**Rnp4F (RNA-binding protein 4F), Drosophila melanogaster [Q9W4D2]**

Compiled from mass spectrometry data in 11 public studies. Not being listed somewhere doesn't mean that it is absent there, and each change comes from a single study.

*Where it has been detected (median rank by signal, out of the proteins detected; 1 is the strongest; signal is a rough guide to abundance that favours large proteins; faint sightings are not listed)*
- S2R+ cells: #640 of 4200 (1 study)
- preblastoderm embryo extract: #920 of 2500 (1 study)
- head: #2100 of 4600 (4 studies, 670 to 2400)
- larva: #2300 of 5000 (1 study)
- prepupa: #2800 of 6900 (1 study)
- testis: #2700 of 5700 (1 study)
- whole body: #2500 of 4900 (2 studies, 1800 to 3200)

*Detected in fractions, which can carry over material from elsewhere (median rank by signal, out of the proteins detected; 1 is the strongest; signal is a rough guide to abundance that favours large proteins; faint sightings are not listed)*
- L2-4 cells, final pellet: #700 of 3300 (1 study)

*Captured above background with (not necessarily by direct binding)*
- cytosolic V5-TurboID vs lacZ without TurboID, in NeutrAvidin pull-downs of biotinylated proteins from fat body of Drosophila melanogaster larvae 6 h after wing imaginal disc ablation: quantified only in cytosolic V5-TurboID (n=3)
- cytosolic V5-TurboID vs lacZ without TurboID, in NeutrAvidin pull-downs of biotinylated proteins from fat body of Drosophila melanogaster larvae 0 h after wing imaginal disc ablation: quantified only in cytosolic V5-TurboID (n=3)
- Golgi Mgat2-TurboID vs lacZ without TurboID, in NeutrAvidin pull-downs of biotinylated proteins from fat body of non-ablated Drosophila melanogaster larvae, sampled at the 6 h time point: 3.6-fold (n=3)